# Bos taurus SRSF10, FUS interacting protein (Serine/arginine-rich) 1 [Q3ZBU5]

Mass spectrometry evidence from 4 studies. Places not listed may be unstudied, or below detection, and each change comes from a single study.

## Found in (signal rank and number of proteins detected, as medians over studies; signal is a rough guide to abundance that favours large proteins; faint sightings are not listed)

• granulosa cells [no. 1000 of 4100 (1 study)]
• blastocyst [no. 860 of 2300 (1 study)]
• kidney [no. 2800 of 5200 (1 study)]

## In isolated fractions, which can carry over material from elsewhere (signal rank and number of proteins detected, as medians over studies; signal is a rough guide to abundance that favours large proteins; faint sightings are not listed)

• endometrium, decellularized extracellular matrix [no. 370 of 1900 (1 study)]
• ovarian medulla, decellularized extracellular matrix [no. 490 of 2200 (1 study)]
• ovarian cortex, decellularized extracellular matrix [no. 510 of 1900 (1 study)]
• oviduct, decellularized extracellular matrix [no. 650 of 2500 (1 study)]

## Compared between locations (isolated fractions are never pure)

• endometrium vs oviduct [Bos taurus decellularized extracellular matrix]: 1.6x higher (n=10)